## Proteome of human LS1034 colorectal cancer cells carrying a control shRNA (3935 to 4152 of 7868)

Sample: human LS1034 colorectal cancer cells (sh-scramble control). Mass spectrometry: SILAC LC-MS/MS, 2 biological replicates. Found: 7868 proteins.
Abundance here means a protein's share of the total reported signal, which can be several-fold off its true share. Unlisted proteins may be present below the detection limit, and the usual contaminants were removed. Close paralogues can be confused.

3935. Putative pre-mRNA-splicing factor ATP-dependent RNA helicase DHX32 (DHX32); 22 ppm
3936. Charged multivesicular body protein 2b (CHMP2B); 22 ppm
3937. Damage-control phosphatase ARMT1 (ARMT1); 22 ppm
3938. Signal-induced proliferation-associated 1-like protein 1 (SIPA1L1); 22 ppm
3939. G patch domain-containing protein 4 (GPATCH4); 22 ppm
3940. Peptidyl-prolyl cis-trans isomerase C (PPIC); 22 ppm
3941. Exosome complex component RRP40 (EXOSC3); 22 ppm
3942. Neuroserpin (SERPINI1); 22 ppm
3943. Hypoxia-inducible factor 1-alpha inhibitor (HIF1AN); 22 ppm
3944. Torsin-1A (TOR1A); 22 ppm
3945. ADP-ribose glycohydrolase OARD1 (OARD1); 22 ppm
3946. Guanylate-binding protein 1 (GBP1); 22 ppm
3947. Target of rapamycin complex 2 subunit MAPKAP1 (MAPKAP1); 22 ppm
3948. Mediator of RNA polymerase II transcription subunit 16 (MED16); 22 ppm
3949. Metal transporter CNNM4 (CNNM4); 22 ppm
3950. Target of EGR1 protein 1 (TOE1); 22 ppm
3951. Neurogenic locus notch homolog protein 1 (NOTCH1); 22 ppm
3952. tRNA wybutosine-synthesizing protein 4 (LCMT2); 22 ppm
3953. TBC1 domain family member 13 (TBC1D13); 21 ppm
3954. Zinc finger C3H1 domain-containing protein (ZFC3H1); 21 ppm
3955. NAD-dependent protein deacylase sirtuin-5, mitochondrial (SIRT5); 21 ppm
3956. Transcriptional activator protein Pur-alpha (PURA); 21 ppm
3957. Peroxisomal membrane protein 11B (PEX11B); 21 ppm
3958. Ubiquinone biosynthesis O-methyltransferase, mitochondrial (COQ3); 21 ppm
3959. Bromodomain-containing protein 3 (BRD3); 21 ppm
3960. DNA-directed RNA polymerases I, II, and III subunit RPABC1 (POLR2E); 21 ppm
3961. Mediator of RNA polymerase II transcription subunit 4 (MED4); 21 ppm
3962. Mannosyl-oligosaccharide 1,2-alpha-mannosidase IB (MAN1A2); 21 ppm
3963. Activator of basal transcription 1 (ABT1); 21 ppm
3964. Protein PALS2 (PALS2); 21 ppm
3965. Ribosome-releasing factor 2, mitochondrial (GFM2); 21 ppm
3966. Presenilin-2 (PSEN2); 21 ppm
3967. Leucine-rich repeat flightless-interacting protein 2 (LRRFIP2); 21 ppm
3968. Plakophilin-4 (PKP4); 21 ppm
3969. BLOC-2 complex member HPS3 (HPS3); 21 ppm
3970. Spindlin-1 (SPIN1); 21 ppm
3971. Tripartite motif-containing protein 14 (TRIM14); 21 ppm
3972. Ankyrin repeat domain-containing protein SOWAHC (SOWAHC); 21 ppm
3973. Delta-1-pyrroline-5-carboxylate dehydrogenase, mitochondrial (ALDH4A1); 21 ppm
3974. Gigaxonin (GAN); 21 ppm
3975. Mitogen-activated protein kinase kinase kinase kinase 5 (MAP4K5); 21 ppm
3976. Heat shock factor protein 1 (HSF1); 21 ppm
3977. Adenine nucleotide translocase lysine N-methyltransferase (ANTKMT); 21 ppm
3978. Guanine nucleotide-binding protein G(I)/G(S)/G(O) subunit gamma-7 (GNG7); 21 ppm
3979. Centrosomal protein of 170 kDa protein B (CEP170B); 21 ppm
3980. DNA methyltransferase 1-associated protein 1 (DMAP1); 21 ppm
3981. 3-oxoacyl-[acyl-carrier-protein] reductase (CBR4); 21 ppm
3982. Protein O-glucosyltransferase 1 (POGLUT1); 21 ppm
3983. Phosphatidylserine synthase 1 (PTDSS1); 21 ppm
3984. RAC-beta serine/threonine-protein kinase (AKT2); 21 ppm
3985. Cytoplasmic protein NCK2 (NCK2); 21 ppm
3986. WW domain-containing adapter protein with coiled-coil (WAC); 21 ppm
3987. Cytosolic endo-beta-N-acetylglucosaminidase (ENGASE); 21 ppm
3988. Protein BUD31 homolog (BUD31); 21 ppm
3989. Armadillo repeat-containing protein 1 (ARMC1); 21 ppm
3990. Glycosaminoglycan xylosylkinase (FAM20B); 21 ppm
3991. GPN-loop GTPase 1 (GPN1); 21 ppm
3992. Cohesin subunit SA-1 (STAG1); 21 ppm
3993. Xaa-Pro aminopeptidase 3 (XPNPEP3); 21 ppm
3994. Ubiquitin carboxyl-terminal hydrolase 16 (USP16); 21 ppm
3995. DNA-directed RNA polymerase I subunit RPA34 (POLR1G); 21 ppm
3996. Borealin (CDCA8); 21 ppm
3997. Nucleus accumbens-associated protein 1 (NACC1); 21 ppm
3998. RNA-binding protein PNO1 (PNO1); 21 ppm
3999. Rho GTPase-activating protein 8 (ARHGAP8); 21 ppm
4000. E3 ubiquitin-protein ligase synoviolin (SYVN1); 21 ppm
4001. Queuosine 5'-phosphate N-glycosylase/hydrolase (QNG1); 21 ppm
4002. Tudor-interacting repair regulator protein (NUDT16L1); 21 ppm
4003. Ubiquitin-conjugating enzyme E2 variant 2 (UBE2V2); 21 ppm
4004. Polypeptide N-acetylgalactosaminyltransferase 4 (GALNT4); 21 ppm
4005. Protein LSM14 homolog A (LSM14A); 21 ppm
4006. Diacylglycerol kinase epsilon (DGKE); 21 ppm
4007. Grainyhead-like protein 2 homolog (GRHL2); 21 ppm
4008. Regulator of telomere elongation helicase 1 (RTEL1); 21 ppm
4009. Pleckstrin homology domain-containing family A member 2 (PLEKHA2); 21 ppm
4010. Chromatin assembly factor 1 subunit B (CHAF1B); 21 ppm
4011. Cytochrome c oxidase copper chaperone (COX17); 21 ppm
4012. Ubiquitin-conjugating enzyme E2 S (UBE2S); 21 ppm
4013. Synaptojanin-2 (SYNJ2); 21 ppm
4014. FERM, ARHGEF and pleckstrin domain-containing protein 2 (FARP2); 21 ppm
4015. Hephaestin (HEPH); 21 ppm
4016. Glutamyl-tRNA(Gln) amidotransferase subunit A, mitochondrial (QRSL1); 21 ppm
4017. mRNA-capping enzyme (RNGTT); 21 ppm
4018. Small acidic protein (SMAP); 21 ppm
4019. RNA-binding protein FXR2 (FXR2); 21 ppm
4020. Tax1-binding protein 1 (TAX1BP1); 21 ppm
4021. TBC1 domain family member 31 (TBC1D31); 21 ppm
4022. Valine--tRNA ligase, mitochondrial (VARS2); 21 ppm
4023. Acidic leucine-rich nuclear phosphoprotein 32 family member E (ANP32E); 21 ppm
4024. Protein PRRC2A (PRRC2A); 21 ppm
4025. Endonuclease G, mitochondrial (ENDOG); 21 ppm
4026. Centrosome-associated protein CEP250 (CEP250); 21 ppm
4027. Coatomer subunit zeta-1 (COPZ1); 21 ppm
4028. DNA replication complex GINS protein PSF1 (GINS1); 21 ppm
4029. Kallikrein-6 (KLK6); 21 ppm
4030. Dehydrogenase/reductase SDR family member 1 (DHRS1); 21 ppm
4031. Gamma-aminobutyric acid receptor-associated protein-like 2 (GABARAPL2); 21 ppm
4032. Putative ATP-dependent RNA helicase DHX57 (DHX57); 21 ppm
4033. Solute carrier family 35 member F6 (SLC35F6); 21 ppm
4034. Cytidine deaminase (CDA); 21 ppm
4035. Mitogen-activated protein kinase 9 (MAPK9); 21 ppm
4036. Atypical kinase COQ8B, mitochondrial (COQ8B); 21 ppm
4037. Liprin-alpha-2 (PPFIA2); 21 ppm
4038. Tyrosine-protein phosphatase non-receptor type 9 (PTPN9); 21 ppm
4039. Endoplasmic reticulum mannosyl-oligosaccharide 1,2-alpha-mannosidase (MAN1B1); 21 ppm
4040. 2-aminoethanethiol dioxygenase (ADO); 21 ppm
4041. Collagen alpha-1(XVII) chain (COL17A1); 21 ppm
4042. Protein tyrosine phosphatase type IVA 2 (PTP4A2); 21 ppm
4043. Cyclin-T1 (CCNT1); 20 ppm
4044. Transmembrane protein 205 (TMEM205); 20 ppm
4045. Palmitoyltransferase ZDHHC3 (ZDHHC3); 20 ppm
4046. Cell division cycle-associated protein 3 (CDCA3); 20 ppm
4047. F1MLW8; 20 ppm
4048. Ceramide synthase 6 (CERS6); 20 ppm
4049. CAP-Gly domain-containing linker protein 2 (CLIP2); 20 ppm
4050. Galectin-8 (LGALS8); 20 ppm
4051. Piezo-type mechanosensitive ion channel component 1 (PIEZO1); 20 ppm
4052. DDB1- and CUL4-associated factor 5 (DCAF5); 20 ppm
4053. TGF-beta-activated kinase 1 and MAP3K7-binding protein 1 (TAB1); 20 ppm
4054. Pleckstrin-2 (PLEK2); 20 ppm
4055. PAX3- and PAX7-binding protein 1 (PAXBP1); 20 ppm
4056. Kinetochore protein Spc24 (SPC24); 20 ppm
4057. M-phase phosphoprotein 8 (MPHOSPH8); 20 ppm
4058. SLIT-ROBO Rho GTPase-activating protein 2 (SRGAP2); 20 ppm
4059. Dual specificity protein kinase TTK (TTK); 20 ppm
4060. Activating signal cointegrator 1 (TRIP4); 20 ppm
4061. Phosphatidylinositol 4-kinase beta (PI4KB); 20 ppm
4062. CD81 antigen (CD81); 20 ppm
4063. Retinol dehydrogenase 10 (RDH10); 20 ppm
4064. Zinc finger CCCH domain-containing protein 3 (ZC3H3); 20 ppm
4065. Protein LZIC (LZIC); 20 ppm
4066. Differentially expressed in FDCP 6 homolog (DEF6); 20 ppm
4067. E3 ubiquitin-protein ligase MYCBP2 (MYCBP2); 20 ppm
4068. mRNA (2'-O-methyladenosine-N(6)-)-methyltransferase (PCIF1); 20 ppm
4069. Succinate dehydrogenase cytochrome b560 subunit, mitochondrial (SDHC); 20 ppm
4070. Copper chaperone for superoxide dismutase (CCS); 20 ppm
4071. COMM domain-containing protein 5 (COMMD5); 20 ppm
4072. Protein misato homolog 1 (MSTO1); 20 ppm
4073. Ribonuclease T2 (RNASET2); 20 ppm
4074. Complement decay-accelerating factor (CD55); 20 ppm
4075. RNA-binding motif protein, X-linked 2 (RBMX2); 20 ppm
4076. Tyrosine-protein phosphatase non-receptor type 3 (PTPN3); 20 ppm
4077. Trafficking protein particle complex subunit 12 (TRAPPC12); 20 ppm
4078. Interferon-induced protein with tetratricopeptide repeats 2 (IFIT2); 20 ppm
4079. Dynein axonemal assembly factor 10 (DNAAF10); 20 ppm
4080. Mediator of RNA polymerase II transcription subunit 13 (MED13); 20 ppm
4081. Cytoskeleton-associated protein 2 (CKAP2); 20 ppm
4082. Alpha-(1,3)-fucosyltransferase 4 (FUT4); 20 ppm
4083. Protein cordon-bleu (COBL); 20 ppm
4084. N-lysine methyltransferase SMYD2 (SMYD2); 20 ppm
4085. Methyltransferase HEMK2 (HEMK2); 20 ppm
4086. Proton-coupled zinc antiporter SLC30A9, mitochondrial (SLC30A9); 20 ppm
4087. NADH dehydrogenase [ubiquinone] 1 alpha subcomplex assembly factor 3 (NDUFAF3); 20 ppm
4088. BRISC and BRCA1-A complex member 1 (BABAM1); 20 ppm
4089. KN motif and ankyrin repeat domain-containing protein 1 (KANK1); 20 ppm
4090. GPI-anchor transamidase component PIGU (PIGU); 20 ppm
4091. Transcriptional repressor protein YY1 (YY1); 20 ppm
4092. ATP synthase mitochondrial F1 complex assembly factor 2 (ATPAF2); 20 ppm
4093. PHD finger protein 14 (PHF14); 20 ppm
4094. COMM domain-containing protein 2 (COMMD2); 20 ppm
4095. Centromere protein C (CENPC); 20 ppm
4096. Ankyrin repeat and SAM domain-containing protein 1A (ANKS1A); 20 ppm
4097. DNA repair protein XRCC4 (XRCC4); 20 ppm
4098. C-Maf-inducing protein (CMIP); 20 ppm
4099. Myogenesis-regulating glycosidase (MYORG); 20 ppm
4100. Ribosomal protein S6 kinase beta-2 (RPS6KB2); 20 ppm
4101. RING finger protein 214 (RNF214); 20 ppm
4102. NADH dehydrogenase [ubiquinone] 1 alpha subcomplex subunit 7 (NDUFA7); 20 ppm
4103. Nuclear receptor coactivator 6 (NCOA6); 20 ppm
4104. Actin-binding protein WASF2 (WASF2); 20 ppm
4105. Centrosomal protein of 290 kDa (CEP290); 20 ppm
4106. Filamin-binding LIM protein 1 (FBLIM1); 20 ppm
4107. Pre-mRNA-splicing factor 38B (PRPF38B); 20 ppm
4108. Protein bicaudal D homolog 2 (BICD2); 20 ppm
4109. Ras-related protein Rab-13 (RAB13); 20 ppm
4110. Prostasin (PRSS8); 20 ppm
4111. EKC/KEOPS complex subunit TP53RK (TP53RK); 20 ppm
4112. Proteasome maturation protein (POMP); 20 ppm
4113. Starch-binding domain-containing protein 1 (STBD1); 20 ppm
4114. Methylsterol monooxygenase 1 (MSMO1); 20 ppm
4115. Ubiquitin-like protein 5 (UBL5); 20 ppm
4116. Complex I assembly factor TIMMDC1, mitochondrial (TIMMDC1); 20 ppm
4117. Transforming growth factor-beta receptor-associated protein 1 (TGFBRAP1); 20 ppm
4118. Glycogenin-1 (GYG1); 20 ppm
4119. Transmembrane emp24 domain-containing protein 3 (TMED3); 20 ppm
4120. Glutathione peroxidase 2 (GPX2); 20 ppm
4121. Alpha-methylacyl-CoA racemase (AMACR); 20 ppm
4122. Calpain-8 (CAPN8); 20 ppm
4123. UDP-N-acetylglucosamine--dolichyl-phosphate N-acetylglucosaminephosphotransferase (DPAGT1); 20 ppm
4124. Origin recognition complex subunit 5 (ORC5); 20 ppm
4125. Angiotensinogen (AGT); 20 ppm
4126. Interferon regulatory factor 9 (IRF9); 20 ppm
4127. Calmodulin-regulated spectrin-associated protein 2 (CAMSAP2); 20 ppm
4128. 3-galactosyl-N-acetylglucosaminide 4-alpha-L-fucosyltransferase FUT3 (FUT3); 20 ppm
4129. Histone-lysine N-methyltransferase SETD2 (SETD2); 20 ppm
4130. Uridine diphosphate glucose pyrophosphatase NUDT14 (NUDT14); 20 ppm
4131. Regulator of MON1-CCZ1 complex (RMC1); 20 ppm
4132. Autophagy-related protein 2 homolog A (ATG2A); 20 ppm
4133. Hepatocyte nuclear factor 4-alpha (HNF4A); 19 ppm
4134. Iron-sulfur cluster transfer protein NUBPL (NUBPL); 19 ppm
4135. G2/mitotic-specific cyclin-B1 (CCNB1); 19 ppm
4136. Ketosamine-3-kinase (FN3KRP); 19 ppm
4137. Calponin-3 (CNN3); 19 ppm
4138. B-cell lymphoma/leukemia 10 (BCL10); 19 ppm
4139. Histone-lysine N-methyltransferase EHMT2 (EHMT2); 19 ppm
4140. Transcriptional enhancer factor TEF-3 (TEAD4); 19 ppm
4141. Transient receptor potential cation channel subfamily M member 3 (TRPM3); 19 ppm
4142. Aprataxin (APTX); 19 ppm
4143. Kinesin-like protein KIF1C (KIF1C); 19 ppm
4144. SWI/SNF-related matrix-associated actin-dependent regulator of chromatin subfamily A member 2 (SMARCA2); 19 ppm
4145. Visinin-like protein 1 (VSNL1); 19 ppm
4146. Probable arginine--tRNA ligase, mitochondrial (RARS2); 19 ppm
4147. Interferon-induced transmembrane protein 2 (IFITM2); 19 ppm
4148. Phosphatidylglycerophosphatase and protein-tyrosine phosphatase 1 (PTPMT1); 19 ppm
4149. Normal mucosa of esophagus-specific gene 1 protein (NMES1); 19 ppm
4150. Exosome complex component CSL4 (EXOSC1); 19 ppm
4151. BLOC-2 complex member HPS6 (HPS6); 19 ppm
4152. Man(5)GlcNAc(2)-PP-dolichol translocation protein RFT1 (RFT1); 19 ppm